Rattus norvegicus Wdr62 (WD repeat domain 62)

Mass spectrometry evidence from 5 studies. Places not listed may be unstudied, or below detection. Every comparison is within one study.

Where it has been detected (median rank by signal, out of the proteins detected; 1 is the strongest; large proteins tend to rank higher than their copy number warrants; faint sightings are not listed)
spermatocytes; no. 340 of 4300 (1 study)
spermatids; no. 360 of 4200 (1 study)
testis; no. 1300 of 4400 (2 studies, 650 to 1900)
heart primordium; no. 3500 of 7200 (1 study)
Sertoli cells; no. 3000 of 4400 (1 study)
primitive heart tube; no. 4100 of 7100 (1 study)
INS-1E cells; no. 7000 of 10000 (1 study)

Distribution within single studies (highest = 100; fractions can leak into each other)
testis 100, lung 14, kidney 6

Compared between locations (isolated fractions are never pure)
testis vs kidney, in Rattus norvegicus: 18× higher (n=4)